Zea mays ZEAMMB73_Zm00001d044665 V-type proton ATPase subunit C [A0A1D6NQK5]

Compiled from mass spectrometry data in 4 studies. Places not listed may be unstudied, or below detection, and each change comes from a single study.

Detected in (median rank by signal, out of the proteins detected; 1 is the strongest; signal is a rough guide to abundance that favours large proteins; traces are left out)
leaf: no. 510 of 1700 (1 study)
root: no. 1300 of 3700 (2 studies, 310 to 2300)
root (Zea mays with Herbaspirillum seropedicae): no. 710 of 1000 (1 study)

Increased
roots of maize seedlings (var. Dekalb 7815) grown in CaCl2 solution | Herbaspirillum seropedicae HRC54 inoculation vs uninoculated | 2-fold (n=3)